## Glycine max LOC100795399 – Epimerase domain-containing protein

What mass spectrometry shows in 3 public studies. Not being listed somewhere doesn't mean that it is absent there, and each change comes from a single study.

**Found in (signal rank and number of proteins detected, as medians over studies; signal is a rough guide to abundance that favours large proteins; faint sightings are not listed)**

• alternative protein food [no. 1900 of 4300 (1 study)]
• leaf [no. 3400 of 7200 (1 study)]
• root [no. 3800 of 5500 (1 study)]